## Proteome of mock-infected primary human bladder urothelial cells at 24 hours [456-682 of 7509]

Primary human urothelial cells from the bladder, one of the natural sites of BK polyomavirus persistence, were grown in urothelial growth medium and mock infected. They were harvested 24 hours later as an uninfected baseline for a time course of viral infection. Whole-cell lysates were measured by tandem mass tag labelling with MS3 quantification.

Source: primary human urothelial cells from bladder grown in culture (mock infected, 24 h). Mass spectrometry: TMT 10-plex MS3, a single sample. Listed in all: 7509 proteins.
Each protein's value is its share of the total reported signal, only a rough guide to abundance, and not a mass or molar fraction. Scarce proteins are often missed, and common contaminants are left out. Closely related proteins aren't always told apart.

rank,gene,accession,description,share (ppm)
456,PRKCSH,K7ELL7,Glucosidase 2 subunit beta,390
457,ACOT9,Q9Y305,"Acyl-coenzyme A thioesterase 9, mitochondrial",390
458,AGL,P35573,Glycogen debranching enzyme,390
459,PPA1,Q15181,Inorganic pyrophosphatase,390
460,EIF3H,B3KS98,Eukaryotic translation initiation factor 3 subunit H,390
461,SH3PXD2A,Q5TCZ1,SH3 and PX domain-containing protein 2A,390
462,MYH14,Q7Z406,Myosin-14,390
463,GTF2I,P78347,General transcription factor II-I,390
464,HARS1,P12081,"Histidine--tRNA ligase, cytoplasmic",390
465,RPS23,P62266,Small ribosomal subunit protein uS12,380
466,DDB1,Q16531,DNA damage-binding protein 1,380
467,ROCK2,O75116,Rho-associated protein kinase 2,380
468,PSMD11,O00231,26S proteasome non-ATPase regulatory subunit 11,380
469,ERO1A,Q96HE7,ERO1-like protein alpha,380
470,RPLP0,P05388,Large ribosomal subunit protein uL10,380
471,ATAD3B,Q5T9A4,ATPase family AAA domain-containing protein 3B,380
472,RRM1,P23921,Ribonucleoside-diphosphate reductase large subunit,380
473,NUP205,Q92621,Nuclear pore complex protein Nup205,380
474,THRAP3,Q9Y2W1,Thyroid hormone receptor-associated protein 3,380
475,ITPR3,Q14573,"Inositol 1,4,5-trisphosphate-gated calcium channel ITPR3",380
476,CAPZB,B1AK88,F-actin-capping protein subunit beta,380
477,SMC2,O95347,Structural maintenance of chromosomes protein 2,380
478,ECHS1,P30084,"Enoyl-CoA hydratase, mitochondrial",380
479,NIBAN2,Q96TA1,Protein Niban 2,380
480,ST13,P50502,Hsc70-interacting protein,380
481,LTN1,O94822,E3 ubiquitin-protein ligase listerin,380
482,YWHAG,P61981,14-3-3 protein gamma,380
483,EIF4A2,Q14240,Eukaryotic initiation factor 4A-II,380
484,PSMB7,Q99436,Proteasome subunit beta type-7,380
485,LGALS1,P09382,Galectin-1,380
486,CTTN,Q14247,Src substrate cortactin,380
487,PPP1R12A,O14974,Protein phosphatase 1 regulatory subunit 12A,380
488,CAPG,P40121,Macrophage-capping protein,380
489,CAVIN1,Q6NZI2,Caveolae-associated protein 1,380
490,AP2B1,P63010,AP-2 complex subunit beta,370
491,SEPTIN2,Q15019,Septin-2,370
492,HECTD1,Q9ULT8,E3 ubiquitin-protein ligase HECTD1,370
493,NDUFS1,P28331,"NADH-ubiquinone oxidoreductase 75 kDa subunit, mitochondrial",370
494,ACSL3,O95573,Fatty acid CoA ligase Acsl3,370
495,MYO1E,Q12965,Unconventional myosin-Ie,370
496,SKIC3,Q6PGP7,Superkiller complex protein 3,370
497,BCLAF1,Q9NYF8,Bcl-2-associated transcription factor 1,370
498,ETF1,P62495,Eukaryotic peptide chain release factor subunit 1,370
499,RPS6,P62753,Small ribosomal subunit protein eS6,370
500,ARFGEF1,Q9Y6D6,Brefeldin A-inhibited guanine nucleotide-exchange protein 1,370
501,HCFC1,A6NEM2,Host cell factor 1,370
502,EIF2S1,P05198,Eukaryotic translation initiation factor 2 subunit 1,370
503,ITGAV,P06756,Integrin alpha-V,370
504,AIFM1,O95831,"Apoptosis-inducing factor 1, mitochondrial",370
505,GOT2,P00505,"Aspartate aminotransferase, mitochondrial",370
506,HSPG2,P98160,Basement membrane-specific heparan sulfate proteoglycan core protein,370
507,ABCF1,Q8NE71,ATP-binding cassette sub-family F member 1,370
508,HNRNPD,Q14103,Heterogeneous nuclear ribonucleoprotein D0,370
509,G3BP1,Q13283,Ras GTPase-activating protein-binding protein 1,370
510,GLO1,Q04760,Lactoylglutathione lyase,370
511,CDC5L,Q99459,Cell division cycle 5-like protein,370
512,SF3B3,Q15393,Splicing factor 3B subunit 3,370
513,RPL7,P18124,Large ribosomal subunit protein uL30,360
514,SF1,Q15637,Splicing factor 1,360
515,COG2,Q14746,Conserved oligomeric Golgi complex subunit 2,360
516,RPS13,P62277,Small ribosomal subunit protein uS15,360
517,NAMPT,P43490,Nicotinamide phosphoribosyltransferase,360
518,MICAL3,Q7RTP6,[F-actin]-monooxygenase MICAL3,360
519,RRP12,Q5JTH9,RRP12-like protein,360
520,ETFB,P38117,Electron transfer flavoprotein subunit beta,360
521,LRBA,P50851,Lipopolysaccharide-responsive and beige-like anchor protein,360
522,ATXN2L,Q8WWM7,Ataxin-2-like protein,360
523,HDGF,P51858,Hepatoma-derived growth factor,360
524,GIGYF2,Q6Y7W6,GRB10-interacting GYF protein 2,360
525,NAT10,Q9H0A0,RNA cytidine acetyltransferase,360
526,PNN,Q9H307,Pinin,360
527,EIF3E,P60228,Eukaryotic translation initiation factor 3 subunit E,360
528,SUPT16H,Q9Y5B9,FACT complex subunit SPT16,360
529,SUPT6H,Q7KZ85,Transcription elongation factor SPT6,360
530,PRDX6,P30041,Peroxiredoxin-6,360
531,MYL6,G3V1V0,Myosin light polypeptide 6,360
532,UGDH,O60701,UDP-glucose 6-dehydrogenase,360
533,PSMA5,P28066,Proteasome subunit alpha type-5,360
534,MYO1C,O00159,Unconventional myosin-Ic,360
535,RPL32,F8W727,60S ribosomal protein L32,360
536,A2ML1,A8K2U0,Alpha-2-macroglobulin-like protein 1,360
537,SLFN5,Q08AF3,Schlafen family member 5,360
538,SMC3,Q9UQE7,Structural maintenance of chromosomes protein 3,360
539,DPP3,G3V180,Dipeptidyl peptidase 3,360
540,GSTK1,Q9Y2Q3,Glutathione S-transferase kappa 1,360
541,NOP58,Q9Y2X3,Nucleolar protein 58,360
542,ACTR2,P61160,Actin-related protein 2,350
543,PALLD,Q8WX93,Palladin,350
544,COPS3,Q9UNS2,COP9 signalosome complex subunit 3,350
545,PRRC2A,P48634,Protein PRRC2A,350
546,QARS1,P47897,Glutamine--tRNA ligase,350
547,RNPEP,Q9H4A4,Aminopeptidase B,350
548,ERC1,Q8IUD2,ELKS/Rab6-interacting/CAST family member 1,350
549,ALDH1L1,O75891,Cytosolic 10-formyltetrahydrofolate dehydrogenase,350
550,SERPINH1,P50454,Serpin H1,350
551,UTP20,O75691,Small subunit processome component 20 homolog,350
552,HEATR1,Q9H583,HEAT repeat-containing protein 1,350
553,SPAG9,O60271,C-Jun-amino-terminal kinase-interacting protein 4,350
554,TXN,P10599,Thioredoxin,350
555,SEC31A,D6REX3,Protein transport protein Sec31A,350
556,KARS1,Q15046,Lysine--tRNA ligase,350
557,NUP214,P35658,Nuclear pore complex protein Nup214,350
558,UGP2,E7EUC7,UTP--glucose-1-phosphate uridylyltransferase,350
559,RAB1A,P62820,Ras-related protein Rab-1A,350
560,PCBP2,Q15366,Poly(rC)-binding protein 2,350
561,CAMSAP2,Q08AD1,Calmodulin-regulated spectrin-associated protein 2,350
562,SHMT2,P34897,"Serine hydroxymethyltransferase, mitochondrial",350
563,HEXB,P07686,Beta-hexosaminidase subunit beta,350
564,NOP2,P46087,28S rRNA (cytosine(4447)-C(5))-methyltransferase,350
565,RAI14,Q9P0K7,Ankycorbin,350
566,HNRNPAB,Q99729,Heterogeneous nuclear ribonucleoprotein A/B,350
567,NUDC,Q9Y266,Nuclear migration protein nudC,350
568,SVIL,O95425,Supervillin,350
569,ILF2,Q12905,Interleukin enhancer-binding factor 2,350
570,XPNPEP1,Q9NQW7,Xaa-Pro aminopeptidase 1,350
571,DHX30,Q7L2E3,ATP-dependent RNA helicase DHX30,350
572,VPS35,Q96QK1,Vacuolar protein sorting-associated protein 35,350
573,RPL21,P46778,Large ribosomal subunit protein eL21,350
574,PUF60,Q9UHX1,Poly(U)-binding-splicing factor PUF60,340
575,PITRM1,Q5JRX3,"Presequence protease, mitochondrial",340
576,SSBP1,Q04837,"Single-stranded DNA-binding protein, mitochondrial",340
577,ALDH18A1,P54886,Delta-1-pyrroline-5-carboxylate synthase,340
578,TALDO1,P37837,Transaldolase,340
579,EIF3F,B3KSH1,Eukaryotic translation initiation factor 3 subunit F,340
580,AFG3L2,Q9Y4W6,Mitochondrial inner membrane m-AAA protease component AFG3L2,340
581,EIF3L,B0QY89,Eukaryotic translation initiation factor 3 subunit L,340
582,PTBP3,O95758,Polypyrimidine tract-binding protein 3,340
583,GANAB,Q14697,Neutral alpha-glucosidase AB,340
584,CLIC4,Q9Y696,Chloride intracellular channel protein 4,340
585,DDX1,Q92499,ATP-dependent RNA helicase DDX1,340
586,LRRC47,Q8N1G4,Leucine-rich repeat-containing protein 47,340
587,GEMIN5,Q8TEQ6,Gem-associated protein 5,340
588,RO60,P10155,RNA-binding protein RO60,340
589,ANKFY1,Q9P2R3,Rabankyrin-5,340
590,RSL1D1,O76021,Ribosomal L1 domain-containing protein 1,340
591,SH3BP1,Q9Y3L3,SH3 domain-binding protein 1,340
592,PACSIN2,Q9UNF0,Protein kinase C and casein kinase substrate in neurons protein 2,340
593,SQOR,Q9Y6N5,"Sulfide:quinone oxidoreductase, mitochondrial",340
594,TLN2,Q9Y4G6,Talin-2,340
595,NOTCH1,P46531,Neurogenic locus notch homolog protein 1,340
596,ESD,P10768,S-formylglutathione hydrolase,340
597,NUP153,P49790,Nuclear pore complex protein Nup153,340
598,FARSB,Q9NSD9,Phenylalanine--tRNA ligase beta subunit,340
599,AP2A1,O95782,AP-2 complex subunit alpha-1,330
600,SPATS2L,Q9NUQ6,SPATS2-like protein,330
601,STAT1,P42224,Signal transducer and activator of transcription 1-alpha/beta,330
602,MTA2,O94776,Metastasis-associated protein MTA2,330
603,CD2AP,Q9Y5K6,CD2-associated protein,330
604,LETM1,O95202,Mitochondrial proton/calcium exchanger protein,330
605,ITGA6,P23229,Integrin alpha-6,330
606,GJB2,P29033,Gap junction beta-2 protein,330
607,TFG,Q92734,Protein TFG,330
608,UBA2,Q9UBT2,SUMO-activating enzyme subunit 2,330
609,DNAJB1,P25685,DnaJ homolog subfamily B member 1,330
610,PRDX5,P30044,"Peroxiredoxin-5, mitochondrial",330
611,FAM120A,Q9NZB2,Constitutive coactivator of PPAR-gamma-like protein 1,330
612,SSRP1,Q08945,FACT complex subunit SSRP1,330
613,DPYSL2,Q16555,Dihydropyrimidinase-related protein 2,330
614,GAK,O14976,Cyclin-G-associated kinase,330
615,BAIAP2,I3L4C2,Brain-specific angiogenesis inhibitor 1-associated protein 2,330
616,BICD2,Q8TD16,Protein bicaudal D homolog 2,330
617,SRPRA,P08240,Signal recognition particle receptor subunit alpha,330
618,TMED10,P49755,Transmembrane emp24 domain-containing protein 10,330
619,SON,P18583,Protein SON,330
620,SAMD9,Q5K651,Sterile alpha motif domain-containing protein 9,330
621,OGDH,E9PCR7,"2-oxoglutarate dehydrogenase, mitochondrial",330
622,DDX23,Q9BUQ8,Probable ATP-dependent RNA helicase DDX23,330
623,CCAR2,Q8N163,Cell cycle and apoptosis regulator protein 2,330
624,PRKCD,Q05655,Protein kinase C delta type,330
625,ANXA4,P09525,Annexin A4,330
626,YWHAH,Q04917,14-3-3 protein eta,320
627,AP3D1,O14617,AP-3 complex subunit delta-1,320
628,RBM25,P49756,RNA-binding protein 25,320
629,USP5,P45974,Ubiquitin carboxyl-terminal hydrolase 5,320
630,EIF5,P55010,Eukaryotic translation initiation factor 5,320
631,PRMT1,Q99873,Protein arginine N-methyltransferase 1,320
632,ACAA1,P09110,"3-ketoacyl-CoA thiolase, peroxisomal",320
633,PLXNB2,O15031,Plexin-B2,320
634,LMO7,Q8WWI1,LIM domain only protein 7,320
635,HMGB1,P09429,High mobility group protein B1,320
636,CLASP1,Q7Z460,CLIP-associating protein 1,320
637,RPL11,P62913,Large ribosomal subunit protein uL5,320
638,UBTF,P17480,Nucleolar transcription factor 1,320
639,EPS8L2,Q9H6S3,Epidermal growth factor receptor kinase substrate 8-like protein 2,320
640,MACROH2A1,O75367,Core histone macro-H2A.1,320
641,TRIP10,Q15642,Cdc42-interacting protein 4,320
642,UBE2O,Q9C0C9,(E3-independent) E2 ubiquitin-conjugating enzyme,320
643,PSMA1,P25786,Proteasome subunit alpha type-1,320
644,LONP1,P36776,"Lon protease homolog, mitochondrial",320
645,EIF2A,Q9BY44,Eukaryotic translation initiation factor 2A,320
646,IDE,P14735,Insulin-degrading enzyme,320
647,XRN2,Q9H0D6,5'-3' exoribonuclease 2,320
648,MIA3,Q5JRA6,Transport and Golgi organization protein 1 homolog,320
649,SLTM,Q9NWH9,SAFB-like transcription modulator,320
650,FUBP3,Q96I24,Far upstream element-binding protein 3,320
651,RPN1,P04843,Dolichyl-diphosphooligosaccharide--protein glycosyltransferase subunit 1,320
652,WDR44,Q5JSH3,WD repeat-containing protein 44,320
653,PTPRF,P10586,Receptor-type tyrosine-protein phosphatase F,320
654,IL18,Q14116,Interleukin-18,320
655,EPB41L2,O43491,Band 4.1-like protein 2,320
656,NSF,P46459,Vesicle-fusing ATPase,320
657,PARP4,Q9UKK3,Protein mono-ADP-ribosyltransferase PARP4,320
658,WASHC2A,Q641Q2,WASH complex subunit 2A,320
659,S100A14,Q9HCY8,Protein S100-A14,320
660,PTGR1,Q14914,Prostaglandin reductase 1,320
661,AHCTF1,Q8WYP5,Protein ELYS,310
662,UNC45A,Q9H3U1,Protein unc-45 homolog A,310
663,LASP1,Q14847,LIM and SH3 domain protein 1,310
664,KLC1,E7EVH7,Kinesin light chain 1,310
665,CUL2,Q13617,Cullin-2,310
666,ALDH1L2,Q3SY69,Mitochondrial 10-formyltetrahydrofolate dehydrogenase,310
667,AACS,Q86V21,Acetoacetyl-CoA synthetase,310
668,UBR5,O95071,E3 ubiquitin-protein ligase UBR5,310
669,PDS5B,Q9NTI5,Sister chromatid cohesion protein PDS5 homolog B,310
670,EFEMP1,Q12805,EGF-containing fibulin-like extracellular matrix protein 1,310
671,HPGD,P15428,15-hydroxyprostaglandin dehydrogenase [NAD(+)],310
672,ITGB6,P18564,Integrin beta-6,310
673,MARS1,P56192,"Methionine--tRNA ligase, cytoplasmic",310
674,SLC25A3,Q00325,Solute carrier family 25 member 3,310
675,HNRNPH1,G8JLB6,Heterogeneous nuclear ribonucleoprotein H,310
676,PFKM,P08237,"ATP-dependent 6-phosphofructokinase, muscle type",310
677,IMPDH2,P12268,Inosine-5'-monophosphate dehydrogenase 2,310
678,CNN3,Q15417,Calponin-3,310
679,PSMC4,P43686,26S proteasome regulatory subunit 6B,310
680,PSMD3,O43242,26S proteasome non-ATPase regulatory subunit 3,310
681,PRPF6,O94906,Pre-mRNA-processing factor 6,310
682,INPP4B,O15327,Inositol polyphosphate 4-phosphatase type II,310